## LOC100912042 – Surfeit 2, Rattus norvegicus

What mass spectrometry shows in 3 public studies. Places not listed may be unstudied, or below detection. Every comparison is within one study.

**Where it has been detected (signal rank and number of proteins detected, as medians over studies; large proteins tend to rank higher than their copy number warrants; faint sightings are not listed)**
* INS-1 cells; no. 2400 of 5000 (1 study)
* heart primordium; no. 4400 of 7200 (1 study)
* primitive heart tube; no. 4800 of 7100 (1 study)

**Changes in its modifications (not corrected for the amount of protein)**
* S98 phosphorylation (G3V6N4): myocardial hypertrophy and fibrosis model vs control, in rat cardiac cells in an in vitro model of myocardial hypertrophy and fibrosis: 3.4x higher (n=3)